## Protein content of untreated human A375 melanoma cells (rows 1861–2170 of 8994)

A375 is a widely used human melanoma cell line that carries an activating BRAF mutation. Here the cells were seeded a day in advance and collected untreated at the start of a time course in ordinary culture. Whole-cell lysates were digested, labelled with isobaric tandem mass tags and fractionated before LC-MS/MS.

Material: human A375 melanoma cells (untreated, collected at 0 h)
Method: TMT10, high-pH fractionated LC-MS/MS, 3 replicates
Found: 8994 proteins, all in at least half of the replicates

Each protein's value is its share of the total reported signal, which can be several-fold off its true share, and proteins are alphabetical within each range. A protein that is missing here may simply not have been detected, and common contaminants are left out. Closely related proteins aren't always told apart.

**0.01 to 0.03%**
Angio-associated migratory cell protein (AAMP); Multidrug resistance-associated protein 1 (ABCC1); Peroxisomal acyl-coenzyme A oxidase 1 (ACOX1); Disintegrin and metalloproteinase domain-containing protein 10 (ADAM10); Arf-GAP domain and FG repeat-containing protein 1 (AGFG1); Protein argonaute-2 (AGO2); A-kinase anchor protein 8 (AKAP8); Aldehyde dehydrogenase X, mitochondrial (ALDH1B1); Fructose-bisphosphate aldolase C (ALDOC); Aly/REF export factor (ALYREF); AMP deaminase 2 (AMPD2); ADP-ribosylation factor GTPase-activating protein 1 (ARFGAP1); Arfaptin-1 (ARFIP1); Rho GTPase-activating protein 12 (ARHGAP12); AT-rich interactive domain-containing protein 4B (ARID4B); ADP-ribosylation factor-like protein 3 (ARL3); Actin-related protein 2/3 complex subunit 4 (ARPC4); Actin-related protein 2/3 complex subunit 5 (ARPC5); Plasma membrane calcium-transporting ATPase 1 (ATP2B1); Bromodomain adjacent to zinc finger domain protein 2A (BAZ2A).
Breast cancer anti-estrogen resistance protein 1 (BCAR1); Mitotic checkpoint serine/threonine-protein kinase BUB1 beta (BUB1B); Calcyphosin (CAPS); Chromobox protein homolog 1 (CBX1); Coiled-coil domain-containing protein 137 (CCDC137); Centrosomal protein of 78 kDa (CEP78); Cofilin-2 (CFL2); Chromodomain-helicase-DNA-binding protein 8 (CHD8); Charged multivesicular body protein 1b (CHMP1B); Charged multivesicular body protein 2b (CHMP2B); Inhibitor of nuclear factor kappa-B kinase subunit alpha (CHUK); N-acylneuraminate cytidylyltransferase (CMAS); Carboxymethylenebutenolidase homolog (CMBL); CCR4-NOT transcription complex subunit 3 (CNOT3); Cytochrome c oxidase assembly factor 7 (COA7); Conserved oligomeric Golgi complex subunit 1 (COG1); Conserved oligomeric Golgi complex subunit 2 (COG2); Conserved oligomeric Golgi complex subunit 3 (COG3); Conserved oligomeric Golgi complex subunit 4 (COG4); Catechol O-methyltransferase (COMT).
Oxygen-dependent coproporphyrinogen-III oxidase, mitochondrial (CPOX); CREB-binding protein (CREBBP); Adapter molecule crk (CRK); Quinone oxidoreductase (CRYZ); Casein kinase II subunit alpha' (CSNK2A2); Cysteine and glycine-rich protein 2 (CSRP2); Cleavage stimulation factor subunit 1 (CSTF1); Dipeptidyl peptidase 1 (CTSC); Cathepsin D (CTSD); Pre-mRNA-splicing factor CWC22 homolog (CWC22); CXXC motif containing zinc binding protein (CZIB); Small ribosomal subunit protein mS29 (DAP3); Probable ATP-dependent RNA helicase DDX47 (DDX47); Dihydrofolate reductase (DHFR); DIS3-like exonuclease 2 (DIS3L2); DnaJ homolog subfamily C member 11 (DNAJC11); Dynamin-binding protein (DNMBP); Dedicator of cytokinesis 1 (DOCK1); Desmoglein-2 (DSG2); Delta(3,5)-Delta(2,4)-dienoyl-CoA isomerase, mitochondrial (ECH1).
Erythroid differentiation-related factor 1 (EDRF1); eIF-2-alpha kinase GCN2 (EIF2AK4); Eukaryotic translation initiation factor 6 (EIF6); Elongator complex protein 1 (ELP1); E1A-binding protein p400 (EP400); Ectopic P granules protein 5 homolog (EPG5); Epiplakin (EPPK1); Epidermal growth factor receptor kinase substrate 8 (EPS8); Erbin (ERBIN); Exosome complex component RRP45 (EXOSC9); Protein FAM50A (FAM50A); Fanconi anemia group D2 protein (FANCD2); Peptidyl-prolyl cis-trans isomerase FKBP9 (FKBP9); RNA-binding protein FXR2 (FXR2); Ras GTPase-activating protein-binding protein 2 (G3BP2); UDP-glucose 4-epimerase (GALE); Transcriptional repressor p66-beta (GATAD2B); Lysosomal acid glucosylceramidase (GBA1); ATPase GET3 (GET3); Glutamine--fructose-6-phosphate aminotransferase [isomerizing] 2 (GFPT2).
PDZ domain-containing protein GIPC1 (GIPC1); Mannose-1-phosphate guanylyltransferase regulatory subunit alpha (GMPPA); Guanine nucleotide-binding protein subunit alpha-11 (GNA11); Glucosamine-6-phosphate deaminase 1 (GNPDA1); Glycerol-3-phosphate dehydrogenase 1-like protein (GPD1L); General transcription factor 3C polypeptide 5 (GTF3C5); GTP-binding protein 10 (GTPBP10); Histone H1.1 (H1-1); Histone H2A.V (H2AZ2/H2AZ1); Histone H3.3 (H3-3A/H3-5); HAUS augmin-like complex subunit 6 (HAUS6); HBS1-like protein (HBS1L); Histone deacetylase 2 (HDAC2); Hepatoma-derived growth factor-related protein 2 (HDGFL2); 3-hydroxyisobutyryl-CoA hydrolase, mitochondrial (HIBCH); HLA class I histocompatibility antigen, A alpha chain (HLA-A); Helicase-like transcription factor (HLTF); Hypoxanthine-guanine phosphoribosyltransferase (HPRT1); Inverted formin-2 (INF2); Integrator complex subunit 13 (INTS13).
Importin-11 (IPO11); Interferon regulatory factor 2-binding protein 1 (IRF2BP1); IST1 homolog (IST1); Integrin beta-3 (ITGB3); Intersectin-2 (ITSN2); Jupiter microtubule associated homolog 2 (JPT2); Lysine-specific demethylase 2A (KDM2A); Kinesin-like protein KIF1B (KIF1B); Kinesin-like protein KIF20B (KIF20B); Inner nuclear membrane protein Man1 (LEMD3); LIM and senescent cell antigen-like-containing domain protein 1 (LIMS1); Lysophosphatidylcholine acyltransferase 2 (LPCAT2); Protein LSM14 homolog A (LSM14A); Putative RNA-binding protein Luc7-like 1 (LUC7L); Acyl-protein thioesterase 1 (LYPLA1); Mucosa-associated lymphoid tissue lymphoma translocation protein 1 (MALT1); MAP7 domain-containing protein 1 (MAP7D1); NAD-dependent malic enzyme, mitochondrial (ME2); Major facilitator superfamily domain-containing protein 10 (MFSD10); MOB kinase activator 1A (MOB1A/MOB1B).
Protein MON2 homolog (MON2); Mortality factor 4-like protein 1 (MORF4L1); Large ribosomal subunit protein uL11m (MRPL11); Small ribosomal subunit protein mS25 (MRPS25); Small ribosomal subunit protein mS26 (MRPS26); Small ribosomal subunit protein uS7m (MRPS7); DNA mismatch repair protein Msh3 (MSH3); Cytochrome c oxidase subunit 2 (MT-CO2); Methionine synthase (MTR); Major vault protein (MVP); Myosin light polypeptide 6 (MYL6); Neuron navigator 1 (NAV1); Nibrin (NBN); Condensin-2 complex subunit D3 (NCAPD3); NADH dehydrogenase [ubiquinone] 1 alpha subcomplex subunit 9, mitochondrial (NDUFA9); E3 ubiquitin-protein ligase NEDD4-like (NEDD4L); Na(+)/H(+) exchange regulatory cofactor NHE-RF1 (NHERF1); Na(+)/H(+) exchange regulatory cofactor NHE-RF2 (NHERF2); Nipped-B-like protein (NIPBL); Nucleolar protein 16 (NOP16).
Ribosome biogenesis protein NOP53 (NOP53); Neuroplastin (NPTN); Histone-lysine N-methyltransferase, H3 lysine-36 specific (NSD1); 5'-nucleotidase domain-containing protein 1 (NT5DC1); Nucleobindin-1 (NUCB1); Nuclear transport factor 2 (NUTF2); Opioid growth factor receptor (OGFR); Oxysterol-binding protein-related protein 3 (OSBPL3); Oxysterol-binding protein-related protein 9 (OSBPL9); Ubiquitin thioesterase OTUB1 (OTUB1); Poly(A) polymerase alpha (PAPOLA); Polycomb group RING finger protein 3 (PCGF3); PCI domain-containing protein 2 (PCID2); [Pyruvate dehydrogenase [acetyl-transferring]]-phosphatase 1, mitochondrial (PDP1); Pyridoxal-dependent decarboxylase domain-containing protein 1 (PDXDC1); Prefoldin subunit 5 (PFDN5); Prefoldin subunit 6 (PFDN6); Membrane-associated progesterone receptor component 1 (PGRMC1); PH-interacting protein (PHIP); Phosphatidylinositol 4-kinase type 2-alpha (PI4K2A).
Serine/threonine-protein kinase N1 (PKN1); Serine/threonine-protein kinase PLK1 (PLK1); Plastin-1 (PLS1); Patatin-like phospholipase domain-containing protein 6 (PNPLA6); DNA-directed RNA polymerase, mitochondrial (POLRMT); Inorganic pyrophosphatase 2, mitochondrial (PPA2); Inositol hexakisphosphate and diphosphoinositol-pentakisphosphate kinase 2 (PPIP5K2); Serine/threonine-protein phosphatase 1 regulatory subunit 10 (PPP1R10); Protein phosphatase 1 regulatory subunit 7 (PPP1R7); Protein phosphatase 3 catalytic subunit alpha (PPP3CA); Serine/threonine-protein phosphatase 4 regulatory subunit 3A (PPP4R3A); Proline-rich protein PRCC (PRCC); DNA primase small subunit (PRIM1); 5'-AMP-activated protein kinase catalytic subunit alpha-1 (PRKAA1); Phosphatidylserine synthase 1 (PTDSS1); Prostaglandin F2 receptor negative regulator (PTGFRN); Focal adhesion kinase 1 (PTK2); Pumilio homolog 2 (PUM2); Pyrroline-5-carboxylate reductase 2 (PYCR2); Double-strand-break repair protein rad21 homolog (RAD21).
Ras-related protein Ral-A (RALA); RNA-binding protein 15 (RBM15); RNA-binding protein 3 (RBM3); RNA-binding protein 42 (RBM42); Regulator of chromosome condensation (RCC1); Reticulocalbin-2 (RCN2); Transcription factor p65 (RELA); Ribonuclease H2 subunit A (RNASEH2A); Ribose-5-phosphate isomerase (RPIA); Ribosomal protein uL30-like (RPL7L1); Small ribosomal subunit protein eS26 (RPS26/RPS26P11); Small ribosomal subunit protein eS28 (RPS28); SAP30-binding protein (SAP30BP); SCY1-like protein 2 (SCYL2); Syntenin-1 (SDCBP); Succinate dehydrogenase [ubiquinone] iron-sulfur subunit, mitochondrial (SDHB); Vesicle-trafficking protein SEC22b (SEC22B); Protein transport protein Sec23A (SEC23A); Histone-lysine N-methyltransferase SETDB1 (SETDB1); 14-3-3 protein sigma (SFN).
Serine hydroxymethyltransferase, cytosolic (SHMT1); Sulfate transporter (SLC26A2); SRA stem-loop-interacting RNA-binding protein, mitochondrial (SLIRP); Pre-mRNA-splicing factor SLU7 (SLU7); SWI/SNF-related matrix-associated actin-dependent regulator of chromatin subfamily A member 1 (SMARCA1); SWI/SNF-related matrix-associated actin-dependent regulator of chromatin subfamily D member 1 (SMARCD1); SWI/SNF-related matrix-associated actin-dependent regulator of chromatin subfamily D member 2 (SMARCD2); Structural maintenance of chromosomes protein 6 (SMC6); U2 small nuclear ribonucleoprotein A' (SNRPA1); Beta-2-syntrophin (SNTB2); Sorting nexin-3 (SNX3); Sorting nexin-6 (SNX6); Sperm-associated antigen 5 (SPAG5); Signal peptidase complex subunit 3 (SPCS3); Serine palmitoyltransferase 1 (SPTLC1); Serine/arginine-rich splicing factor 10 (SRSF10); Cohesin subunit SA-2 (STAG2); Stomatin-like protein 2, mitochondrial (STOML2); Polycomb protein SUZ12 (SUZ12); TBC1 domain family member 15 (TBC1D15).
FAST kinase domain-containing protein 4 (TBRG4); Transcriptional enhancer factor TEF-1 (TEAD1); Trans-Golgi network integral membrane protein 2 (TGOLN2); THO complex subunit 1 (THOC1); Transmembrane protein 33 (TMEM33); Mitochondrial import receptor subunit TOM40 homolog (TOMM40); Torsin-1A-interacting protein 2 (TOR1AIP2); Thiopurine S-methyltransferase (TPMT); E3 ubiquitin-protein ligase TRIM33 (TRIM33); TRIO and F-actin-binding protein (TRIOBP); tRNA (guanine(26)-N(2))-dimethyltransferase (TRMT1); Multifunctional methyltransferase subunit TRM112-like protein (TRMT112); CCA tRNA nucleotidyltransferase 1, mitochondrial (TRNT1); Translin-associated protein X (TSNAX); Tubulin gamma-1 chain (TUBG1/TUBG2); Thioredoxin domain-containing protein 9 (TXNDC9); Ubiquitin-associated protein 2 (UBAP2); Ubiquitin-conjugating enzyme E2 Z (UBE2Z); Ubiquitin conjugation factor E4 B (UBE4B); Ubiquilin-1 (UBQLN1).
E3 ubiquitin-protein ligase UBR1 (UBR1); UBX domain-containing protein 1 (UBXN1); Ubiquitin carboxyl-terminal hydrolase (UCHL5); Cytochrome b-c1 complex subunit 7 (UQCRB); Unhealthy ribosome biogenesis protein 2 homolog (URB2); Ubiquitin carboxyl-terminal hydrolase 39 (USP39); Deubiquitinating protein VCPIP1 (VCPIP1); Vacuolar protein sorting-associated protein 52 homolog (VPS52); Vacuolar protein sorting-associated protein VTA1 homolog (VTA1); pre-mRNA 3' end processing protein WDR33 (WDR33); WD repeat-containing protein 48 (WDR48); tRNA (34-2'-O)-methyltransferase regulator WDR6 (WDR6); WD repeat-containing protein 70 (WDR70); Threonylcarbamoyl-AMP synthase (YRDC); Zinc finger CCCH domain-containing protein 14 (ZC3H14); Zinc finger CCCH domain-containing protein 4 (ZC3H4); E3 ubiquitin-protein ligase ZNF598 (ZNF598).

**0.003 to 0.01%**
ATP-binding cassette sub-family D member 3 (ABCD3); Putative protein-lysine deacylase ABHD14B (ABHD14B); Adenosine kinase (ADK); A-kinase anchor protein 13 (AKAP13); Aldehyde dehydrogenase family 3 member A2 (ALDH3A2); AT-rich interactive domain-containing protein 2 (ARID2); E3 ubiquitin-protein ligase ARIH1 (ARIH1); Bromodomain-containing protein 8 (BRD8); Calpain small subunit 1 (CAPNS1); Cyclin-dependent kinase 2 (CDK2); CDGSH iron-sulfur domain-containing protein 2 (CISD2); Cytochrome c1, heme protein, mitochondrial (CYC1); ATP-dependent DNA helicase DDX31 (DDX31); Dedicator of cytokinesis protein 5 (DOCK5); Developmentally-regulated GTP-binding protein 1 (DRG1); EH domain-binding protein 1-like protein 1 (EHBP1L1); Eukaryotic translation initiation factor 4E (EIF4E); Glutamine amidotransferase-like class 1 domain-containing protein 3, mitochondrial (GATD3); Glycogen [starch] synthase, muscle (GYS1); Histone acetyltransferase type B catalytic subunit (HAT1); Beta-hexosaminidase subunit alpha (HEXA); Huntingtin-interacting protein 1 (HIP1).
Very-long-chain 3-oxoacyl-CoA reductase (HSD17B12); Jupiter microtubule associated homolog 1 (JPT1); Leucine-rich repeat-containing protein 40 (LRRC40); Lysophospholipase-like protein 1 (LYPLAL1); MAP kinase-activated protein kinase 2 (MAPKAPK2); 7SK snRNA methylphosphate capping enzyme (MEPCE); [F-actin]-monooxygenase MICAL3 (MICAL3); MICAL-like protein 1 (MICALL1); Muskelin (MKLN1); NADH dehydrogenase [ubiquinone] iron-sulfur protein 3, mitochondrial (NDUFS3); Neuroguidin (NGDN); NHS-like protein 1 (NHSL1); ADP-sugar pyrophosphatase (NUDT5); Protein kinase C and casein kinase substrate in neurons protein 3 (PACSIN3); Retinoic acid-induced protein 1 (RAI1); Histone-binding protein RBBP4 (RBBP4); Protein SCAF11 (SCAF11); Sideroflexin-1 (SFXN1); SWI/SNF-related matrix-associated actin-dependent regulator of chromatin subfamily A containing DEAD/H box 1 (SMARCAD1); Translocon-associated protein subunit gamma (SSR3); SUN domain-containing protein 1 (SUN1); Serine/threonine-protein kinase TBK1 (TBK1).
TRPM8 channel-associated factor 1 (TCAF1); tRNA (guanine(6)-N(2))-methyltransferase THUMP3 (THUMPD3); Transmembrane 9 superfamily member 4 (TM9SF4); Translocator protein (TSPO); Ubiquitin carboxyl-terminal hydrolase 8 (USP8); WASH complex subunit 2A (WASHC2A); DNA repair protein XRCC4 (XRCC4); Box C/D snoRNA protein 1 (ZNHIT6); Protein ZNRD2 (ZNRD2).